== UHRF1BP1 (UHRF1-binding protein 1), Homo sapiens [H7C1J4] ==

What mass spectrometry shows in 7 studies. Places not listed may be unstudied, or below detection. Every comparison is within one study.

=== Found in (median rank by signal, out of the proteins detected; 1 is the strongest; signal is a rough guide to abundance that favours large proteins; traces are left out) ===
- NALM-6 cells  #3300 of 8100 (1 study)
- LM2 cells  #3600 of 7100 (1 study)
- kidney tubular epithelial cells  #5400 of 9200 (1 study)
- HCT116 cells  #5800 of 8300 (1 study)

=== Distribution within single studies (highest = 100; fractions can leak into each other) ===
- MDA-MB-231 cells mitochondria 100, MCF-12F cells mitochondria 7, T47D cells mitochondria 1

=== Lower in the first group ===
- day 4 of differentiation vs day 0 iPSCs, in human Ff-I01 iPSCs differentiated into hepatocyte-like cells in 2D culture: 1.8-fold (n=2)
- day 7 of differentiation vs day 0 iPSCs, in human Ff-I01 iPSCs differentiated into hepatocyte-like cells in 2D culture: 2.2-fold (n=3)
- day 9 of differentiation vs day 0 iPSCs, in human Ff-I01 iPSCs differentiated into hepatocyte-like cells in 2D culture: 1.7-fold (n=3)
- day 11 of differentiation vs day 0 iPSCs, in human Ff-I01 iPSCs differentiated into hepatocyte-like cells in 2D culture: 1.6-fold (n=3)
- day 13 of differentiation vs day 0 iPSCs, in human Ff-I01 iPSCs differentiated into hepatocyte-like cells in 2D culture: 1.6-fold (n=3)

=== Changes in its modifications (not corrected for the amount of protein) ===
- S922 phosphorylation (H7C1J4): 4 days vs 0 min of differentiation, in human pluripotent stem cells differentiating into cerebral organoids: 1.4-fold higher (n=4)
- S922 phosphorylation (H7C1J4): 8 days vs 0 min of differentiation, in human pluripotent stem cells differentiating into cerebral organoids: 1.4-fold higher (n=4)